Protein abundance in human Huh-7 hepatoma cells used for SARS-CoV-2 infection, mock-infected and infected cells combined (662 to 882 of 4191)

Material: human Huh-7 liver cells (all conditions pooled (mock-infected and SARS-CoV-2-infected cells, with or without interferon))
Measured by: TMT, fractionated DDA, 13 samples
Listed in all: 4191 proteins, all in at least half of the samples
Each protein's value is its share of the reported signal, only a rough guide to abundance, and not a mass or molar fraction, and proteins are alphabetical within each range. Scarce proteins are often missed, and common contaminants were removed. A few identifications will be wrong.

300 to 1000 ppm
9b, ORF9b protein [P0DTD2] from Severe acute respiratory syndrome coronavirus 2
ACAT2, Acetyl-CoA acetyltransferase, cytosolic [Q9BWD1]
ACOT7, Cytosolic acyl coenzyme A thioester hydrolase [O00154]
ADD1, Alpha-adducin [P35611]
AGMAT, Guanidino acid hydrolase, mitochondrial [Q9BSE5]
AGPS, Alkyldihydroxyacetonephosphate synthase, peroxisomal [O00116]
AK4, Adenylate kinase 4, mitochondrial [P27144]
ANP32B, Acidic leucine-rich nuclear phosphoprotein 32 family member B [Q92688]
ANXA7, Annexin A7 [P20073]
AP2B1, AP-2 complex subunit beta [P63010]
APEX1, DNA repair nuclease/redox regulator APEX1 [P27695]
APOA5, Apolipoprotein A-V [Q6Q788]
ASPH, Aspartyl/asparaginyl beta-hydroxylase [Q12797]
ATP5PB, ATP synthase peripheral stalk subunit b, mitochondrial [P24539]
ATP5PF, ATP synthase peripheral stalk subunit F6, mitochondrial [P18859]
ATP5PO, ATP synthase peripheral stalk subunit OSCP, mitochondrial [P48047]
BAIAP2L1, BAR/IMD domain-containing adapter protein 2-like 1 [Q9UHR4]
BANF1, Barrier-to-autointegration factor [O75531]
BUB3, Mitotic checkpoint protein BUB3 [O43684]
BZW1, eIF5-mimic protein 2 [Q7L1Q6]
CAND1, Cullin-associated NEDD8-dissociated protein 1 [Q86VP6]
CARS1, Cysteine--tRNA ligase, cytoplasmic [P49589]
CCAR2, Cell cycle and apoptosis regulator protein 2 [Q8N163]
CDC42, Cell division control protein 42 homolog [P60953]
CDC5L, Cell division cycle 5-like protein [Q99459]
CDH2, Cadherin-2 [P19022]
CDV3, Protein CDV3 homolog [Q9UKY7]
CLINT1, Clathrin interactor 1 [Q14677]
CLIP1, CAP-Gly domain-containing linker protein 1 [P30622]
CLPX, ATP-dependent clpX-like chaperone, mitochondrial [O76031]
CNBP, CCHC-type zinc finger nucleic acid binding protein [P62633]
CNPY2, Protein canopy homolog 2 [Q9Y2B0]
CORO1B, Coronin-1B [Q9BR76]
CPNE1, Copine-1 [Q99829]
CPSF7, Cleavage and polyadenylation specificity factor subunit 7 [Q8N684]
CRABP2, Cellular retinoic acid-binding protein 2 [P29373]
CRYZ, Quinone oxidoreductase [Q08257]
CSE1L, Exportin-2 [P55060]
CSNK2A1/CSNK2A3, Casein kinase II subunit alpha [P68400]
CSRP2, Cysteine and glycine-rich protein 2 [Q16527]
CTSB, Cathepsin B [P07858]
DAB2, Disabled homolog 2 [P98082]
DBI, Acyl-CoA-binding protein [P07108]
DBNL, Drebrin-like protein [Q9UJU6]
DDB1, DNA damage-binding protein 1 [Q16531]
DDX18, ATP-dependent RNA helicase DDX18 [Q9NVP1]
DDX23, Probable ATP-dependent RNA helicase DDX23 [Q9BUQ8]
DDX42, ATP-dependent RNA helicase DDX42 [Q86XP3]
DEK, Protein DEK [P35659]
DHCR24, Delta(24)-sterol reductase [Q15392]
DHX15, ATP-dependent RNA helicase DHX15 [O43143]
DKC1, H/ACA ribonucleoprotein complex subunit DKC1 [O60832]
DNAJA1, DnaJ homolog subfamily A member 1 [P31689]
DNAJB11, DnaJ homolog subfamily B member 11 [Q9UBS4]
DNAJC8, DnaJ homolog subfamily C member 8 [O75937]
DPYSL2, Dihydropyrimidinase-related protein 2 [Q16555]
EIF2A, Eukaryotic translation initiation factor 2A [Q9BY44]
EIF3H, Eukaryotic translation initiation factor 3 subunit H [O15372]
EIF3I, Eukaryotic translation initiation factor 3 subunit I [Q13347]
EIF3J, Eukaryotic translation initiation factor 3 subunit J [O75822]
EIF5B, Eukaryotic translation initiation factor 5B [O60841]
ELOB, Elongin-B [Q15370]
EPB41L2, Band 4.1-like protein 2 [O43491]
ESD, S-formylglutathione hydrolase [P10768]
FABP5, Fatty acid-binding protein 5 [Q01469]
FARSB, Phenylalanine--tRNA ligase beta subunit [Q9NSD9]
FBL, rRNA 2'-O-methyltransferase fibrillarin [P22087]
FBXO2, F-box only protein 2 [Q9UK22]
FKBP3, Peptidyl-prolyl cis-trans isomerase FKBP3 [Q00688]
G3BP2, Ras GTPase-activating protein-binding protein 2 [Q9UN86]
GFM1, Elongation factor G, mitochondrial [Q96RP9]
GGCT, Gamma-glutamylcyclotransferase [O75223]
GLO1, Lactoylglutathione lyase [Q04760]
GNL2, Nucleolar GTP-binding protein 2 [Q13823]
GNS, N-acetylglucosamine-6-sulfatase [P15586]
GOT1, Aspartate aminotransferase, cytoplasmic [P17174]
GRPEL1, GrpE protein homolog 1, mitochondrial [Q9HAV7]
GSS, Glutathione synthetase [P48637]
H1-0, Histone H1.0 [P07305]
HINT1, Adenosine 5'-monophosphoramidase HINT1 [P49773]
HMGN2, Non-histone chromosomal protein HMG-17 [P05204]
HMOX2, Heme oxygenase 2 [P30519]
HNRNPH3, Heterogeneous nuclear ribonucleoprotein H3 [P31942]
HNRNPUL2, Heterogeneous nuclear ribonucleoprotein U-like protein 2 [Q1KMD3]
HSPA4L, Heat shock 70 kDa protein 4L [O95757]
IFIT3, Interferon-induced protein with tetratricopeptide repeats 3 [O14879]
IGF2BP2, Insulin-like growth factor 2 mRNA-binding protein 2 [Q9Y6M1]
ILKAP, Integrin-linked kinase-associated serine/threonine phosphatase 2C [Q9H0C8]
IPO5, Importin-5 [O00410]
ITPA, Inosine triphosphate pyrophosphatase [Q9BY32]
JUP, Junction plakoglobin [P14923]
KARS1, Lysine--tRNA ligase [Q15046]
LMO7, LIM domain only protein 7 [Q8WWI1]
LONP1, Lon protease homolog, mitochondrial [P36776]
LRP1, Prolow-density lipoprotein receptor-related protein 1 [Q07954]
LRPAP1, Alpha-2-macroglobulin receptor-associated protein [P30533]
LTA4H, Leukotriene A-4 hydrolase [P09960]
LUC7L2, Luc7-like protein [A0A0A6YYJ8]
LUZP1, Leucine zipper protein 1 [Q86V48]
MAGED2, Melanoma-associated antigen D2 [Q9UNF1]
MANF, Mesencephalic astrocyte-derived neurotrophic factor [P55145]
MARS1, Methionine--tRNA ligase, cytoplasmic [P56192]
METAP2, Methionine aminopeptidase 2 [P50579]
MGME1, Mitochondrial genome maintenance exonuclease 1 [Q9BQP7]
MRPS9, Small ribosomal subunit protein uS9m [P82933]
MSH6, DNA mismatch repair protein Msh6 [P52701]
MTAP, S-methyl-5'-thioadenosine phosphorylase [Q13126]
MTPN, Myotrophin [P58546]
MYCBP, c-Myc-binding protein [Q99417]
MYL3, Myosin light chain 3 [P08590]
NADK2, NAD kinase 2, mitochondrial [Q4G0N4]
NDUFA4, Cytochrome c oxidase subunit NDUFA4 [O00483]
NID1, Nidogen-1 [P14543]
NIPSNAP1, Protein NipSnap homolog 1 [Q9BPW8]
NMT1, Glycylpeptide N-tetradecanoyltransferase 1 [P30419]
NUCB1, Nucleobindin-1 [Q02818]
NUMA1, Nuclear mitotic apparatus protein 1 [Q14980]
NUP98, Nuclear pore complex protein Nup98-Nup96 [P52948]
P4HA2, Prolyl 4-hydroxylase subunit alpha-2 [O15460]
PABPN1, Polyadenylate-binding protein 2 [Q86U42]
PCBP2, Poly(rC)-binding protein 2 [Q15366]
PCK2, Phosphoenolpyruvate carboxykinase [GTP], mitochondrial [Q16822]
PCNP, PEST proteolytic signal-containing nuclear protein [Q8WW12]
PDAP1, 28 kDa heat- and acid-stable phosphoprotein [Q13442]
PDHA1, Pyruvate dehydrogenase E1 component subunit alpha, somatic form, mitochondrial [P08559]
PEA15, Astrocytic phosphoprotein PEA-15 [Q15121]
PFAS, Phosphoribosylformylglycinamidine synthase [O15067]
PGM3, Phosphoacetylglucosamine mutase [O95394]
PHPT1, 14 kDa phosphohistidine phosphatase [Q9NRX4]
PML, Protein PML [P29590]
PNPT1, Polyribonucleotide nucleotidyltransferase 1, mitochondrial [Q8TCS8]
PPIF, Peptidyl-prolyl cis-trans isomerase F, mitochondrial [P30405]
PPP1CA, Serine/threonine-protein phosphatase PP1-alpha catalytic subunit [P62136]
PPT1, Palmitoyl-protein thioesterase 1 [P50897]
PRKAR2A, cAMP-dependent protein kinase type II-alpha regulatory subunit [P13861]
PRPF4, U4/U6 small nuclear ribonucleoprotein Prp4 [O43172]
PSIP1, PC4 and SFRS1-interacting protein [O75475]
PSMA4, Proteasome subunit alpha type-4 [P25789]
PSMB1, Proteasome subunit beta type-1 [P20618]
PSMB6, Proteasome subunit beta type-6 [P28072]
PSMB7, Proteasome subunit beta type-7 [Q99436]
PSMD2, 26S proteasome non-ATPase regulatory subunit 2 [Q13200]
PSME1, Proteasome activator complex subunit 1 [Q06323]
PTMA, Prothymosin alpha [P06454]
PTRHD1, Putative peptidyl-tRNA hydrolase PTRHD1 [Q6GMV3]
RAB14, Ras-related protein Rab-14 [P61106]
RBBP4, Histone-binding protein RBBP4 [Q09028]
RBM25, RNA-binding protein 25 [P49756]
RECQL, ATP-dependent DNA helicase Q1 [P46063]
REXO2, Oligoribonuclease, mitochondrial [Q9Y3B8]
RHOA, Transforming protein RhoA [P61586]
RPL14, Large ribosomal subunit protein eL14 [P50914]
RPL21, Large ribosomal subunit protein eL21 [P46778]
RPL31, Large ribosomal subunit protein eL31 [P62899]
RPL34, Large ribosomal subunit protein eL34 [P49207]
RPL38, Large ribosomal subunit protein eL38 [P63173]
RPS15A, Small ribosomal subunit protein uS8 [P62244]
RPS16, Small ribosomal subunit protein uS9 [P62249]
RPS18, Small ribosomal subunit protein uS13 [P62269]
RPS20, Small ribosomal subunit protein uS10 [P60866]
RPS25, Small ribosomal subunit protein eS25 [P62851]
S100A11, Protein S100-A11 [P31949]
SAMHD1, Deoxynucleoside triphosphate triphosphohydrolase SAMHD1 [Q9Y3Z3]
SARS1, Serine--tRNA ligase, cytoplasmic [P49591]
SART3, Spliceosome associated factor 3, U4/U6 recycling protein [Q15020]
SCP2, Sterol carrier protein 2 [P22307]
SCRN1, Secernin-1 [Q12765]
SEC22B, Vesicle-trafficking protein SEC22b [O75396]
SF1, Splicing factor 1 [Q15637]
SF3A3, Splicing factor 3A subunit 3 [Q12874]
SF3B3, Splicing factor 3B subunit 3 [Q15393]
SGTA, Small glutamine-rich tetratricopeptide repeat-containing protein alpha [O43765]
SLC25A13, Electrogenic aspartate/glutamate antiporter SLC25A13, mitochondrial [Q9UJS0]
SLC3A2, Amino acid transporter heavy chain SLC3A2 [P08195]
SLIRP, SRA stem-loop-interacting RNA-binding protein, mitochondrial [Q9GZT3]
SMC4, Structural maintenance of chromosomes protein 4 [Q9NTJ3]
SNRNP70, U1 small nuclear ribonucleoprotein 70 kDa [P08621]
SNRPA, U1 small nuclear ribonucleoprotein A [P09012]
SNRPC, U1 small nuclear ribonucleoprotein C [P09234]
SNU13, NHP2-like protein 1 [P55769]
SON, Protein SON [P18583]
SRP14, Signal recognition particle 14 kDa protein [P37108]
SRP9, Signal recognition particle 9 kDa protein [P49458]
SRPRB, Signal recognition particle receptor subunit beta [Q9Y5M8]
SRSF3, Serine/arginine-rich splicing factor 3 [P84103]
SRSF6, Serine/arginine-rich splicing factor 6 [Q13247]
SRSF9, Serine/arginine-rich splicing factor 9 [Q13242]
SSBP1, Single-stranded DNA-binding protein, mitochondrial [Q04837]
SSRP1, FACT complex subunit SSRP1 [Q08945]
STMN1, Stathmin [P16949]
SUCLG1, Succinate--CoA ligase [ADP/GDP-forming] subunit alpha, mitochondrial [P53597]
SUGT1, Protein SGT1 homolog [Q9Y2Z0]
SYAP1, Synapse-associated protein 1 [Q96A49]
TCERG1, Transcription elongation regulator 1 [O14776]
TFAM, Transcription factor A, mitochondrial [Q00059]
TFG, Protein TFG [Q92734]
TIMM44, Mitochondrial import inner membrane translocase subunit TIM44 [O43615]
TMED9, Transmembrane emp24 domain-containing protein 9 [Q9BVK6]
TMOD3, Tropomodulin-3 [Q9NYL9]
TPD52, Tumor protein D52 [P55327]
TUBA1A/TUBA3D/TUBA3C, Tubulin alpha-1A chain [Q71U36]
TUBB6, Tubulin beta-6 chain [Q9BUF5]
TUBB8, Tubulin beta-8 chain [Q3ZCM7]
TXNL1, Thioredoxin-like protein 1 [O43396]
UBE2I, SUMO-conjugating enzyme UBC9 [P63279]
UBE2L3/UBE2L5, Ubiquitin-conjugating enzyme E2 L3 [P68036]
UQCRC1, Cytochrome b-c1 complex subunit 1, mitochondrial [P31930]
USO1, General vesicular transport factor p115 [O60763]
USP14, Ubiquitin carboxyl-terminal hydrolase 14 [P54578]
UTRN, Utrophin [P46939]
VAT1, Synaptic vesicle membrane protein VAT-1 homolog [Q99536]
VBP1, Prefoldin subunit 3 [P61758]
WARS1, Tryptophan--tRNA ligase, cytoplasmic [P23381]
XPNPEP1, Xaa-Pro aminopeptidase 1 [Q9NQW7]
YWHAG, 14-3-3 protein gamma [P61981]
ZC3H15, Zinc finger CCCH domain-containing protein 15 [Q8WU90]
ZRANB2, Zinc finger Ran-binding domain-containing protein 2 [O95218]
ZYX, Zyxin [Q15942]

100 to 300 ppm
CAPZA2, F-actin-capping protein subunit alpha-2 [P47755]
PMM2, Phosphomannomutase 2 [O15305]
RNPEP, Aminopeptidase B [Q9H4A4]